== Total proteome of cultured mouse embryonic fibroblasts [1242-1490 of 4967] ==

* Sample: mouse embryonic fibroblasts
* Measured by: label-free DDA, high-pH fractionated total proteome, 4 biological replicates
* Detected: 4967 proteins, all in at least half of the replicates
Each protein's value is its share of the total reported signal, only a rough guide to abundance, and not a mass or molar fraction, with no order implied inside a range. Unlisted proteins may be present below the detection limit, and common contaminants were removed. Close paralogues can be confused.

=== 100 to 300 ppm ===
Acta2 (Actin, aortic smooth muscle); Adcy6 (Adenylate cyclase type 6); Aip (AH receptor-interacting protein); Atp6v1b2 (V-type proton ATPase subunit B, brain isoform); Ccdc124 (Coiled-coil domain-containing protein 124); Cops2 (COP9 signalosome complex subunit 2); Ctnnb1 (Catenin beta-1); Cul5 (Cullin-5); Diaph2 (Protein diaphanous homolog 2); Hcfc1 (Host cell factor 1); Hectd1 (E3 ubiquitin-protein ligase HECTD1); Hspbp1 (Hsp70-binding protein 1); Idi1 (Isopentenyl-diphosphate Delta-isomerase 1).
Ktn1 (Kinectin); Larp7 (La-related protein 7); Lrrc8c (Volume-regulated anion channel subunit LRRC8C); Ly75 (Lymphocyte antigen 75); Myl6 (Myosin light polypeptide 6); Ncam1 (Neural cell adhesion molecule 1); Nckap1 (Nck-associated protein 1); Nup43 (Nucleoporin Nup43); Osbp (Oxysterol-binding protein 1); Pcnp (PEST proteolytic signal-containing nuclear protein); Pdcd10 (Programmed cell death protein 10); Pdcd6 (Programmed cell death protein 6); Pgm1 (Phosphoglucomutase-1).
Pmpcb (Mitochondrial-processing peptidase subunit beta); Polr2h (DNA-directed RNA polymerases I, II, and III subunit RPABC3); Ptbp3 (Polypyrimidine tract-binding protein 3); Rbm5 (RNA-binding protein 5); Rer1 (Protein RER1); Rnps1 (RNA-binding protein with serine-rich domain 1); Rpa1 (Replication protein A 70 kDa DNA-binding subunit); Sfxn1 (Sideroflexin-1); Slc25a24 (Mitochondrial adenyl nucleotide antiporter SLC25A24); Sri (Sorcin); Tnpo1 (Transportin-1); Top2b (DNA topoisomerase 2-beta); Trip12 (E3 ubiquitin-protein ligase TRIP12).
Tsr1 (Pre-rRNA-processing protein TSR1 homolog); Ubqln4 (Ubiquilin-4); Ubxn4 (UBX domain-containing protein 4); Vmp1 (Vacuole membrane protein 1); Wdr46 (WD repeat-containing protein 46); Xpot (Exportin-T).

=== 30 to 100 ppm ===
Acads (Short-chain specific acyl-CoA dehydrogenase, mitochondrial); Adh5 (Alcohol dehydrogenase class-3); Ak1 (Adenylate kinase isoenzyme 1); Ampd2 (AMP deaminase 2); Ankrd13a (Ankyrin repeat domain-containing protein 13A); Anln (Anillin); Ap1g1 (AP-1 complex subunit gamma-1); Ap3d1 (AP-3 complex subunit delta-1); Arhgef1 (Rho guanine nucleotide exchange factor 1); Atp2b1 (Plasma membrane calcium-transporting ATPase 1); Atp5me (ATP synthase F(0) complex subunit e, mitochondrial); Atxn2 (Ataxin-2); Bag2 (BAG family molecular chaperone regulator 2); Bclaf1 (Bcl-2-associated transcription factor 1); Bin1 (Myc box-dependent-interacting protein 1); Bri3bp (BRI3-binding protein); Bzw2 (eIF5-mimic protein 1); Cbx3 (Chromobox protein homolog 3); Ccdc47 (PAT complex subunit CCDC47); Ccdc80 (Coiled-coil domain-containing protein 80); Ccdc85c (Coiled-coil domain-containing protein 85C); Cd109 (CD109 antigen); Cdk4 (Cyclin-dependent kinase 4); Chordc1 (Cysteine and histidine-rich domain-containing protein 1); Cnot11 (CCR4-NOT transcription complex subunit 11); Col6a1 (Collagen alpha-1(VI) chain).
Commd3 (COMM domain-containing protein 3); Cops5 (COP9 signalosome complex subunit 5); Csnk1a1 (Casein kinase I isoform alpha); Ctsb (Cathepsin B); Cul3 (Cullin-3); Cul7 (Cullin-7); Cycs (Cytochrome c, somatic); Cyp20a1 (Cytochrome P450 20A1); Dcps (m7GpppX diphosphatase); Dctn1 (Dynactin subunit 1); Ddah2 (Putative hydrolase DDAH2); Dnttip2 (Deoxynucleotidyltransferase terminal-interacting protein 2); Dohh (Deoxyhypusine hydroxylase); Ebna1bp2 (Probable rRNA-processing protein EBP2); Eea1 (Early endosome antigen 1); Eif2b4 (Translation initiation factor eIF2B subunit delta); Elp4 (Elongator complex protein 4); Emc8 (ER membrane protein complex subunit 8); Eno3 (Beta-enolase); Ergic1 (Endoplasmic reticulum-Golgi intermediate compartment protein 1); Ewsr1 (RNA-binding protein EWS); Fam98b (Protein FAM98B); Fbln1 (Fibulin-1); Fhl1 (Four and a half LIM domains protein 1); Fkbp3 (Peptidyl-prolyl cis-trans isomerase FKBP3); Fkbp8 (Peptidyl-prolyl cis-trans isomerase FKBP8).
Ftl1 (Ferritin light chain 1); Gaa (Lysosomal alpha-glucosidase); Get4 (Golgi to ER traffic protein 4 homolog); Gfm1 (Elongation factor G, mitochondrial); Gmfb (Glia maturation factor beta); Gnaq (Guanine nucleotide-binding protein G(q) subunit alpha); Gnb2 (Guanine nucleotide-binding protein G(I)/G(S)/G(T) subunit beta-2); Gnl1 (Guanine nucleotide-binding protein-like 1); Gorasp2 (Golgi reassembly-stacking protein 2); Grwd1 (Glutamate-rich WD repeat-containing protein 1); Gsk3b (Glycogen synthase kinase-3 beta); Gss (Glutathione synthetase); Gtf2b (Transcription initiation factor IIB); Gtf2f1 (General transcription factor IIF subunit 1); Hacd3 (Very-long-chain (3R)-3-hydroxyacyl-CoA dehydratase 3); Hdac1 (Histone deacetylase 1); Hk1 (Hexokinase-1); Hk2 (Hexokinase-2); Hmox2 (Heme oxygenase 2); Hsd17b12 (Very-long-chain 3-oxoacyl-CoA reductase); Hspa2 (Heat shock-related 70 kDa protein 2); Hspa4l (Heat shock 70 kDa protein 4L); Htra2 (Serine protease HTRA2, mitochondrial); Idh1 (Isocitrate dehydrogenase [NADP] cytoplasmic); Igbp1 (Immunoglobulin-binding protein 1); Impdh1 (Inosine-5'-monophosphate dehydrogenase 1).
Irf2bp2 (Interferon regulatory factor 2-binding protein 2); Isyna1 (Inositol-3-phosphate synthase 1); Itpa (Inosine triphosphate pyrophosphatase); Kat7 (Histone acetyltransferase KAT7); Kif11 (Kinesin-like protein KIF11); Kif2c (Kinesin-like protein KIF2C); Kifc1 (Kinesin-like protein KIFC1); Klc1 (Kinesin light chain 1); Lamp1 (Lysosome-associated membrane glycoprotein 1); Lgals3 (Galectin-3); Lgmn (Legumain); Lrrc40 (Leucine-rich repeat-containing protein 40); Lsm3 (U6 snRNA-associated Sm-like protein LSm3); Lss (Lanosterol synthase); Lxn (Latexin); Mbd3 (Methyl-CpG-binding domain protein 3); Mcl1 (Induced myeloid leukemia cell differentiation protein Mcl-1 homolog); Mprip (Myosin phosphatase Rho-interacting protein); Mrpl19 (Large ribosomal subunit protein bL19m); Msh2 (DNA mismatch repair protein Msh2); Msh6 (DNA mismatch repair protein Msh6); Mtch2 (Mitochondrial carrier homolog 2); Myo7a (Unconventional myosin-VIIa); Nampt (Nicotinamide phosphoribosyltransferase); Ncln (BOS complex subunit NCLN); Ndufa13 (NADH dehydrogenase [ubiquinone] 1 alpha subcomplex subunit 13).
Ndufa9 (NADH dehydrogenase [ubiquinone] 1 alpha subcomplex subunit 9, mitochondrial); Nfu1 (NFU1 iron-sulfur cluster scaffold homolog, mitochondrial); Nle1 (Notchless protein homolog 1); Nradd (Death domain-containing membrane protein NRADD); Nrdc (Nardilysin); Nsdhl (Sterol-4-alpha-carboxylate 3-dehydrogenase, decarboxylating); Nudcd1 (NudC domain-containing protein 1); Nudt5 (ADP-sugar pyrophosphatase); Numa1 (Nuclear mitotic apparatus protein 1); Nup133 (Nuclear pore complex protein Nup133); Nxf1 (Nuclear RNA export factor 1); Oga (Protein O-GlcNAcase); Ormdl3 (ORM1-like protein 3); Osbpl3 (Oxysterol-binding protein-related protein 3); Oxsr1 (Serine/threonine-protein kinase OSR1); Pak1ip1 (p21-activated protein kinase-interacting protein 1); Parp4 (Protein mono-ADP-ribosyltransferase PARP4); Pbdc1 (Protein PBDC1); Pdcl3 (Phosducin-like protein 3); Pds5a (Sister chromatid cohesion protein PDS5 homolog A); Pfkm (ATP-dependent 6-phosphofructokinase, muscle type); Pkd2 (Polycystin-2); Plod1 (Procollagen-lysine,2-oxoglutarate 5-dioxygenase 1); Polr1c (DNA-directed RNA polymerases I and III subunit RPAC1); Polr1e (DNA-directed RNA polymerase I subunit RPA49); Polr2a (DNA-directed RNA polymerase II subunit RPB1).
Ppp1r12a (Protein phosphatase 1 regulatory subunit 12A); Ppp1r7 (Protein phosphatase 1 regulatory subunit 7); Ppp2r5e (Serine/threonine-protein phosphatase 2A 56 kDa regulatory subunit epsilon isoform); Prrc2c (Protein PRRC2C); Psmd8 (26S proteasome non-ATPase regulatory subunit 8); Psme2 (Proteasome activator complex subunit 2); Ptpn1 (Tyrosine-protein phosphatase non-receptor type 1); Ptpn11 (Tyrosine-protein phosphatase non-receptor type 11); Pus7 (Pseudouridylate synthase 7 homolog); Pxdn (Peroxidasin homolog); Q8C3W1 (Uncharacterized protein C1orf198 homolog); Qdpr (Dihydropteridine reductase); Rae1 (mRNA export factor); Rbfox2 (RNA binding protein fox-1 homolog 2); Rbm17 (Splicing factor 45); Rbm25 (RNA-binding protein 25); Rbms2 (RNA-binding motif, single-stranded-interacting protein 2); Rela (Transcription factor p65); Rexo2 (Oligoribonuclease, mitochondrial); Rfc5 (Replication factor C subunit 5); Rheb (GTP-binding protein Rheb); Rhog (Rho-related GTP-binding protein RhoG); Rnf213 (E3 ubiquitin-protein ligase RNF213); Rnpep (Aminopeptidase B); Rpf1 (Ribosome production factor 1); Rpl18a (Large ribosomal subunit protein eL20).
Rps27 (Small ribosomal subunit protein eS27); Samm50 (Sorting and assembly machinery component 50 homolog); Sart1 (U4/U6.U5 tri-snRNP-associated protein 1); Scfd1 (Sec1 family domain-containing protein 1); Sdhb (Succinate dehydrogenase [ubiquinone] iron-sulfur subunit, mitochondrial); Sephs1 (Selenide, water dikinase 1); Slc25a11 (Mitochondrial 2-oxoglutarate/malate carrier protein); Smarca4 (SWI/SNF-related matrix-associated actin-dependent regulator of chromatin subfamily A member 4); Smarcb1 (SWI/SNF-related matrix-associated actin-dependent regulator of chromatin subfamily B member 1); Smarce1 (SWI/SNF-related matrix-associated actin-dependent regulator of chromatin subfamily E member 1); Smoc2 (SPARC-related modular calcium-binding protein 2); Snrpb2 (U2 small nuclear ribonucleoprotein B''); Snx2 (Sorting nexin-2); Snx6 (Sorting nexin-6); Snx7 (Sorting nexin-7); Srpra (Signal recognition particle receptor subunit alpha); Strn3 (Striatin-3); Stub1 (E3 ubiquitin-protein ligase CHIP); Stx12 (Syntaxin-12); Suclg2 (Succinate--CoA ligase [GDP-forming] subunit beta, mitochondrial); Sulf1 (Extracellular sulfatase Sulf-1); Taldo1 (Transaldolase); Tbca (Tubulin-specific chaperone A); Tbcd (Tubulin-specific chaperone D); Tcof1 (Treacle protein); Tgm2 (Protein-glutamine gamma-glutamyltransferase 2).
Timm44 (Mitochondrial import inner membrane translocase subunit TIM44); Tjp1 (Tight junction protein 1); Tm9sf2 (Transmembrane 9 superfamily member 2); Tmem165 (Putative divalent cation/proton antiporter TMEM165); Tmem214 (Transmembrane protein 214); Tnpo3 (Transportin-3); Tomm34 (Mitochondrial import receptor subunit TOM34); Tomm6 (Mitochondrial import receptor subunit TOM6 homolog); Trio (Triple functional domain protein); Twf2 (Twinfilin-2); Txlna (Alpha-taxilin); Ube2m (NEDD8-conjugating enzyme Ubc12); Ube4b (Ubiquitin conjugation factor E4 B); Ubr4 (E3 ubiquitin-protein ligase UBR4); Ugp2 (UTP--glucose-1-phosphate uridylyltransferase); Usp10 (Ubiquitin carboxyl-terminal hydrolase 10); Utp6 (U3 small nucleolar RNA-associated protein 6 homolog); Vta1 (Vacuolar protein sorting-associated protein VTA1 homolog); Wars1 (Tryptophan--tRNA ligase, cytoplasmic); Wwc2 (Protein WWC2); Xpnpep1 (Xaa-Pro aminopeptidase 1); Znf326 (DBIRD complex subunit ZNF326).